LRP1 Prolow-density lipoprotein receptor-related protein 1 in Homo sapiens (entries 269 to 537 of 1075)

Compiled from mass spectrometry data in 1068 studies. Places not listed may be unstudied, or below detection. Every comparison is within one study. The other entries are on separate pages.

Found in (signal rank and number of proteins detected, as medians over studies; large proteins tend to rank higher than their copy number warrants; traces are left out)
- melanoma [rank 1300 of 7300 (3 studies, 330 to 3500)]
- QH cells [rank 900 of 3500 (1 study)]
- high-grade glioma [rank 890 of 3500 (2 studies, 730 to 1100)]
- liver sinusoidal endothelial cells [rank 1300 of 6800 (1 study)]
- white matter [rank 1100 of 5200 (2 studies, 530 to 1700)]
- cerebellar cortex [rank 510 of 1100 (2 studies, 160 to 870)]
- cultured adipocytes [rank 1200 of 6000 (1 study)]
- NCI-H1650 cells [rank 880 of 3300 (1 study)]
- dorsal subventricular zone [rank 420 of 770 (1 study)]
- placenta [rank 610 of 1600 (3 studies, 330 to 720)]
- 3D intestinal model (Homo sapiens with Entamoeba histolytica) [rank 540 of 1200 (1 study)]
- glioblastoma [rank 900 of 3400 (8 studies, middle half 650 to 1000)]
- induced neurons [rank 1200 of 5900 (5 studies, 270 to 2800)]
- endometrial stromal cells [rank 550 of 1300 (1 study)]
- colorectal tumor [rank 980 of 4000 (5 studies, 910 to 1900)]
- exocrine pancreas parenchyma [rank 770 of 2500 (1 study)]
- cholangiocytes [rank 1300 of 7500 (1 study)]
- Huh7 cells [rank 1300 of 7100 (10 studies, middle half 470 to 1600)]
- colon [rank 1000 of 4400 (7 studies, 82 to 1900)]
- urothelial tumor cells [rank 960 of 3700 (1 study)]
- femoral artery [rank 960 of 3600 (1 study)]
- inner limiting membrane [rank 410 of 670 (1 study)]
- interventricular septum [rank 1200 of 5400 (1 study)]
- esophagus [rank 1100 of 4600 (4 studies, 300 to 1400)]
- trophoblast stem cells [rank 1200 of 5200 (2 studies, 320 to 2000)]
- coronary artery [rank 480 of 880 (1 study)]
- dorsolateral prefrontal cortex [rank 850 of 2800 (1 study)]
- SK-N-SH cells [rank 920 of 3300 (1 study)]
- vertebra [rank 1200 of 5700 (1 study)]
- motor cortex [rank 890 of 3000 (1 study)]
- cerebellum [rank 990 of 3700 (5 studies, 480 to 2000)]
- ReN-derived astrocytes [rank 780 of 2300 (1 study)]
- Hep3B2.1-7 cells [rank 1300 of 6600 (1 study)]
- VM-Cub-1 cells [rank 800 of 2400 (1 study)]
- HT-1080 cells [rank 1500 of 8500 (2 studies, 1400 to 1600)]
- peripheral blood mononuclear cells [rank 1300 of 5900 (5 studies, 410 to 3600)]
- granulosa cells [rank 1000 of 4000 (4 studies, 530 to 1600)]
- thyroid gland [rank 1100 of 4100 (2 studies, 740 to 1400)]
- transplanted colon organoids [rank 1100 of 4700 (1 study)]
- 1321N1 cells [rank 1800 of 11000 (1 study)]
- NT2-D1 cells [rank 1200 of 4800 (1 study)]
- epithelium overlying fibroblastic foci [rank 870 of 2500 (1 study)]
- amnion [rank 820 of 2100 (1 study)]
- cardiac organoids [rank 1300 of 5200 (2 studies, 860 to 1700)]
- oral squamous cell carcinoma [rank 1200 of 4600 (1 study)]
- SK-HEP-1 cells [rank 1100 of 3600 (1 study)]
- iPSC-derived microglia [rank 1200 of 4800 (4 studies, 500 to 1500)]
- MEL202 R625G-DEG cells [rank 1600 of 7900 (1 study)]
- liver metastasis [rank 1500 of 7000 (1 study)]
- H9 embryonic stem cells [rank 1200 of 4600 (1 study)]
- heart left ventricle [rank 1200 of 4300 (4 studies, 410 to 2000)]
- A673 cells [rank 1400 of 5900 (2 studies)]
- vertebral bone marrow [rank 510 of 760 (1 study)]
- thyroid [rank 820 of 1900 (1 study)]
- Burkitt lymphoma tumor [rank 1300 of 4900 (1 study)]
- anterior lens capsule [rank 1400 of 5500 (1 study)]
- monocytes [rank 1000 of 2900 (4 studies, 670 to 1200)]
- ileum [rank 1100 of 3500 (1 study)]
- hESC-derived organoids [rank 1600 of 7200 (1 study)]
- pheochromocytoma cells [rank 1100 of 3600 (1 study)]
- OECM-1 cells [rank 1500 of 6700 (1 study)]
- frontal cortex [rank 1200 of 3900 (4 studies, 530 to 1900)]
- iPSC-derived neurons [rank 1600 of 6800 (6 studies, 1200 to 2500)]
- LGG275 astrocytoma cells [rank 1400 of 5300 (1 study)]
- HEK293T cells (Homo sapiens with Human immunodeficiency virus 1) [rank 580 of 890 (1 study)]
- amniotic fluid [rank 810 of 1700 (2 studies, 700 to 920)]
- iPS cells [rank 1100 of 3400 (5 studies, 820 to 2400)]
- dentate gyrus [rank 1400 of 4900 (1 study)]
- MNT-1 cells [rank 1500 of 5800 (2 studies, 720 to 2300)]
- olfactory bulb [rank 1100 of 3300 (1 study)]
- bone marrow plasma cells [rank 1500 of 5900 (1 study)]
- diffuse intrinsic pontine glioma cells [rank 1000 of 2600 (1 study)]
- appendix [rank 890 of 2000 (1 study)]
- BeWo b30 cells [rank 1300 of 4000 (1 study)]
- honeycomb cyst airway [rank 1200 of 3500 (1 study)]
- intestine [rank 980 of 2400 (2 studies, 660 to 1300)]
- ACH-3P cells [rank 1000 of 2600 (1 study)]
- bronchial epithelial cells (Homo sapiens with Severe acute respiratory syndrome-related coronavirus) [rank 1500 of 5400 (1 study)]
- RCC4 cells [rank 1600 of 6300 (1 study)]
- naive pluripotent stem cells [rank 1300 of 4300 (1 study)]
- bladder cancer cell lines [rank 1400 of 4900 (1 study)]
- colon organoids [rank 1500 of 5400 (2 studies, 870 to 2100)]
- teratoma [rank 1200 of 3400 (1 study)]
- skin dermal-epidermal junction [rank 620 of 920 (1 study)]
- THP-1 macrophages (Homo sapiens with Vaccinia virus) [rank 1800 of 7200 (1 study)]
- soleus muscle [rank 1400 of 4700 (2 studies, 410 to 2400)]
- neural stem cell spheroids [rank 1100 of 2600 (1 study)]
- monocyte-derived dendritic cells [rank 960 of 2100 (1 study)]
- podocytes [rank 1100 of 2700 (2 studies, 900 to 1300)]
- HepaRG cells [rank 1000 of 2300 (2 studies, 480 to 1500)]
- liver microtissues [rank 760 of 1300 (1 study)]
- breast lobules [rank 630 of 900 (1 study)]
- cardiac microtissue [rank 1200 of 3300 (1 study)]
- intervertebral disc (Homo sapiens with Mycobacterium tuberculosis) [rank 790 of 1400 (1 study)]
- glomerulus [rank 1100 of 2900 (2 studies, 1000 to 1300)]
- CD8+ T cells [rank 970 of 2100 (1 study)]
- middle temporal gyrus [rank 1200 of 3200 (1 study)]
- circulating osteoprogenitor cells [rank 1100 of 2900 (1 study)]
- bronchial epithelial cells (Homo sapiens with Severe acute respiratory syndrome coronavirus 2) [rank 1600 of 5400 (1 study)]
- HepG2 cells [rank 1700 of 6200 (19 studies, middle half 1600 to 2700)]
- intestinal organoid monolayers (Homo sapiens with microbial community) [rank 1700 of 6300 (1 study)]
- iPSC-derived cardiomyocytes [rank 1700 of 6100 (6 studies, 990 to 2900)]
- sensorimotor cortex [rank 1200 of 3200 (1 study)]
- THP-1 macrophages [rank 1500 of 4900 (5 studies, 280 to 3300)]
- bronchial epithelial cells [rank 1500 of 4600 (2 studies, 1300 to 1700)]
- drain fluid [rank 850 of 1500 (1 study)]
- kidney organoids [rank 1400 of 3800 (2 studies, 1200 to 1500)]
- head and neck squamous cell carcinoma tumor [rank 2100 of 9200 (1 study)]
- paraganglioma [rank 1300 of 3500 (1 study)]
- urinary bladder [rank 1500 of 4600 (1 study)]
- colon goblet cells [rank 1800 of 6800 (1 study)]
- neural progenitor cells [rank 2000 of 7500 (2 studies, 1500 to 2400)]
- cortical neurons [rank 1100 of 2200 (1 study)]
- pancreatic stellate cells [rank 1500 of 4200 (1 study)]
- temporal cortex [rank 1600 of 4800 (2 studies, 1400 to 1700)]
- intervertebral disc [rank 850 of 1400 (1 study)]
- 293T cells [rank 2000 of 7600 (1 study)]
- adrenal medulla [rank 1100 of 2400 (1 study)]
- skeletal muscle [rank 1400 of 3900 (4 studies, 790 to 2600)]
- pluripotent stem cells [rank 1700 of 5600 (1 study)]
- Caco-2 cells [rank 1700 of 5200 (3 studies, 950 to 2600)]
- KGN cells [rank 1500 of 4100 (3 studies, 390 to 1500)]
- SK-N-SH cells (Homo sapiens with Japanese encephalitis virus) [rank 1300 of 3200 (1 study)]
- renal proximal tubular epithelial cells [rank 2000 of 7500 (1 study)]
- 293T cells (Homo sapiens with Severe acute respiratory syndrome coronavirus 2) [rank 2000 of 7600 (1 study)]
- right ventricle myocardium [rank 1200 of 2600 (1 study)]
- hepatocyte spheroids [rank 1300 of 3200 (3 studies, 700 to 1400)]
- HepAD38 cells [rank 1600 of 4400 (1 study)]
- ChiPS4 cells [rank 1500 of 3900 (1 study)]
- colorectal adenoma [rank 1700 of 5200 (2 studies, 1500 to 1900)]
- HMC3 cells [rank 2100 of 8100 (2 studies, 870 to 3400)]
- LM3 cells [rank 1700 of 5300 (1 study)]
- substantia nigra [rank 1700 of 5000 (2 studies, 1400 to 2000)]
- colorectal cancer organoids [rank 1600 of 4600 (2 studies, 1300 to 2000)]
- pancreas [rank 1400 of 3600 (6 studies, 490 to 1900)]
- primary hepatocytes [rank 1800 of 5400 (2 studies)]
- renal proximal tubular epithelial cells (Homo sapiens with BK polyomavirus) [rank 2100 of 7500 (1 study)]
- tumor-associated macrophages [rank 1700 of 4700 (2 studies, 310 to 3000)]
- surgical drain fluid [rank 1000 of 1700 (1 study)]
- LX-2 cells [rank 2100 of 7300 (2 studies, 1400 to 2800)]
- RD cells [rank 2200 of 7700 (2 studies, 460 to 3900)]
- cortical plate [rank 1300 of 2600 (1 study)]
- KYSE-270 cells [rank 2200 of 8300 (1 study)]
- DAOY cells [rank 2100 of 7000 (1 study)]
- epidermis [rank 1200 of 2400 (2 studies, 860 to 1600)]
- gastric tumor stroma [rank 980 of 1500 (1 study)]
- peripheral blood AML blasts [rank 1900 of 5500 (1 study)]
- SH-SY5Y cells [rank 2200 of 7500 (11 studies, middle half 1800 to 3000)]
- BT40 cells [rank 1700 of 4600 (1 study)]
- SNU-387 cells [rank 2000 of 6300 (2 studies, 410 to 3600)]
- PC-3 cells [rank 2100 of 6600 (8 studies, middle half 930 to 3000)]
- VCaP cells [rank 2200 of 7100 (1 study)]
- kidney [rank 1500 of 3600 (6 studies, 650 to 2000)]
- medulla oblongata [rank 1400 of 2900 (1 study)]
- exocrine pancreas [rank 2100 of 6700 (1 study)]
- Huh1 cells [rank 2000 of 5900 (2 studies, 500 to 3500)]
- 2102Ep cells [rank 1500 of 3200 (1 study)]
- skeletal muscle fibers [rank 1400 of 2800 (2 studies, 620 to 2200)]
- BT-20 cells [rank 2400 of 8100 (1 study)]
- A549 cells (Homo sapiens with Simian adenovirus Y25 with Severe acute respiratory syndrome coronavirus 2) [rank 2100 of 6400 (1 study)]
- seminal vesicle [rank 1100 of 1800 (1 study)]
- SK-N-SH cells (Homo sapiens with West Nile virus) [rank 1500 of 3200 (1 study)]
- microglia [rank 2300 of 7200 (1 study)]
- breast tumor [rank 1500 of 3200 (5 studies, 180 to 1600)]
- melanoma tumor [rank 1400 of 2700 (1 study)]
- prostate [rank 1400 of 2500 (3 studies, 930 to 3200)]
- HT-29 cells [rank 2600 of 9100 (3 studies, 1600 to 4200)]
- hTERT-BJ-5ta fibroblasts [rank 1300 of 2300 (1 study)]
- myocardium [rank 1500 of 2800 (1 study)]
- NB1 cells [rank 2500 of 8300 (2 studies, 1100 to 4000)]
- temporal lobe [rank 1700 of 3800 (1 study)]
- left ventricle myocardium [rank 1500 of 2700 (2 studies, 1400 to 1500)]
- brainstem [rank 1800 of 4000 (1 study)]
- left ventricle [rank 2000 of 5000 (5 studies, 1300 to 2200)]
- AC16 cells [rank 2300 of 6500 (2 studies, 1400 to 3100)]
- WM239A cells [rank 2400 of 7200 (1 study)]
- amygdala [rank 1200 of 1700 (1 study)]
- occipital cortex [rank 1800 of 3800 (1 study)]
- urothelial tumoroids [rank 1800 of 3800 (1 study)]
- brain organoids (Homo sapiens with Oropouche virus) [rank 2100 of 5200 (1 study)]
- parietal cortex [rank 1700 of 3700 (1 study)]
- heart [rank 1900 of 4200 (3 studies, 1500 to 1900)]
- organotypic epidermis [rank 2400 of 6700 (1 study)]
- NT2 cells [rank 2300 of 6100 (2 studies, 1400 to 3200)]
- LS180 cells [rank 3100 of 11000 (1 study)]
- differentiated neurons [rank 1700 of 3200 (1 study)]
- A549-ACE2 cells [rank 2300 of 6300 (1 study)]
- MDA-MB-231 cells [rank 2300 of 5800 (16 studies, middle half 1800 to 2900)]
- MAST109 cells [rank 2800 of 8700 (1 study)]
- endometrium [rank 1900 of 4000 (1 study)]
- HaCaT cells (Homo sapiens with Human alphaherpesvirus 1) [rank 2400 of 6600 (1 study)]
- CD34+ hematopoietic stem/progenitor cells [rank 2500 of 7000 (1 study)]
- iPSC-derived midbrain dopaminergic neurons [rank 2500 of 6800 (2 studies, 650 to 4300)]
- Mast97 cells [rank 2800 of 8700 (1 study)]
- B cells [rank 1300 of 2000 (1 study)]
- pancreatic islets [rank 2100 of 4700 (3 studies, 1900 to 2800)]
- MDA-MB-435 cells [rank 1400 of 2000 (1 study)]
- Merkel cell carcinoma xenograft tumor (Homo sapiens with Mus musculus) [rank 3200 of 11000 (1 study)]
- cervical squamous cell carcinoma cells [rank 2500 of 6300 (1 study)]
- thrombus [rank 1500 of 2300 (1 study)]
- MD55A3 cells [rank 2700 of 7700 (1 study)]
- VL-17A cells [rank 2500 of 6100 (1 study)]
- peripheral blood leukemia cells [rank 2400 of 5600 (2 studies, 1800 to 2900)]
- Huh-7 Lunet cells [rank 1700 of 2700 (1 study)]
- OVSAHO cells [rank 2300 of 5000 (1 study)]
- Ishikawa cells [rank 2700 of 6800 (1 study)]
- OMM2.3 cells [rank 1900 of 3300 (1 study)]
- A549 cells (Homo sapiens with Influenza A virus) [rank 3100 of 8800 (2 studies, 1600 to 4600)]
- keratinocytes [rank 2100 of 4000 (1 study)]
- WPMY-1 cells [rank 1800 of 3100 (1 study)]
- U251 cells [rank 2400 of 5200 (1 study)]
- intermediate monocytes [rank 2100 of 4100 (1 study)]
- low-grade serous ovarian carcinoma cell lines [rank 2500 of 5500 (1 study)]
- NCH82 cells [rank 1700 of 2600 (1 study)]
- Purkinje cells [rank 2000 of 3400 (1 study)]
- HaCaT cells [rank 3100 of 8400 (3 studies, 2200 to 3500)]
- iPSC-derived cardiomyocyte differentiation culture [rank 2200 of 4400 (1 study)]
- A375 cells [rank 2700 of 6200 (9 studies, middle half 2200 to 3000)]
- AML blasts [rank 2600 of 5800 (2 studies, 1400 to 3900)]
- trophectoderm-like cells [rank 3200 of 8600 (1 study)]
- jejunal enteroids [rank 2800 of 6700 (1 study)]
- LS174T cells [rank 2700 of 6000 (1 study)]
- Caco-2 cells (Homo sapiens with Severe acute respiratory syndrome coronavirus 2) [rank 2500 of 5200 (3 studies, 1400 to 2700)]
- iPSC-derived dopaminergic neurons [rank 3300 of 8800 (1 study)]
- A549-ACE2 cells (Homo sapiens with Severe acute respiratory syndrome coronavirus 2) [rank 2800 of 6300 (1 study)]
- jejunal mucosa [rank 2800 of 6400 (1 study)]
- CD34+ bone marrow cells [rank 2300 of 4100 (1 study)]
- MO3.13 cells [rank 2000 of 3200 (1 study)]
- Huh7 xenograft tumor (Homo sapiens with Mus musculus) [rank 2400 of 4400 (1 study)]
- patient-derived glioblastoma cells [rank 2300 of 4100 (1 study)]
- BxPC-3 cells [rank 2100 of 3400 (2 studies)]
- HCT116 cells [rank 3600 of 9900 (2 studies, 3300 to 4000)]
- H441 cells [rank 3200 of 7600 (1 study)]
- gastric cancer cell lines [rank 3200 of 7500 (1 study)]
- OV231 cells [rank 3100 of 7200 (1 study)]
- RKO cells [rank 3100 of 7100 (2 studies, 2600 to 3600)]
- urothelial cells [rank 3200 of 7500 (1 study)]
- GAMG cells [rank 3100 of 7000 (2 studies, 1600 to 4600)]
- MDA-MB-468 cells [rank 3900 of 11000 (1 study)]
- C3A cells [rank 2200 of 3400 (1 study)]
- COR-L24 cells [rank 3500 of 8500 (1 study)]
- Calu-3 cells [rank 3300 of 7400 (1 study)]
- telencephalic organoids [rank 2900 of 5900 (1 study)]
- H226 cells [rank 2100 of 3100 (1 study)]
- BLM cells [rank 3400 of 7700 (1 study)]
- urothelial cells (Homo sapiens with BK polyomavirus) [rank 3300 of 7500 (1 study)]
- LNCaP cells [rank 3100 of 6300 (3 studies, 790 to 5700)]
- LPS141 cells [rank 3100 of 6600 (1 study)]
- MCF10A cells [rank 2900 of 5600 (7 studies, 1800 to 3400)]
- acute myeloid leukemia cells [rank 2600 of 4300 (1 study)]
- Calu-3 cells (Homo sapiens with Severe acute respiratory syndrome coronavirus 2) [rank 3400 of 7400 (1 study)]
- A549 cells [rank 3300 of 7100 (16 studies, middle half 2900 to 4300)]
- KURAMOCHI cells [rank 2800 of 5100 (1 study)]
- KCNR cells [rank 3700 of 8700 (1 study)]
- HEK293T cells [rank 3300 of 6700 (12 studies, middle half 1900 to 4700)]
- germinal vesicle oocytes [rank 3100 of 6000 (1 study)]
- MelJuso cells [rank 2400 of 3400 (1 study)]
- OKF6/TERT1 cells [rank 2600 of 4100 (1 study)]
- OVCAR-3 cells [rank 3800 of 8700 (2 studies, 3100 to 4500)]
- HEK293A cells [rank 2700 of 4400 (1 study)]
- patient-derived tumoroids [rank 3300 of 6600 (1 study)]
- skin tumor [rank 3300 of 6500 (1 study)]
- HEK293 cells [rank 3400 of 6700 (20 studies, middle half 2200 to 4200)]
- IGROV1 cells [rank 3000 of 5200 (1 study)]
- HAP1 cells [rank 3500 of 7100 (8 studies, middle half 2800 to 3900)]
- cultured cancer cells [rank 3800 of 8300 (1 study)]
- MDA-MB-231-LM2 cells [rank 3100 of 5600 (1 study)]
- 2-cell embryo [rank 3300 of 6100 (1 study)]
- stem cell-derived islets [rank 2900 of 4700 (1 study)]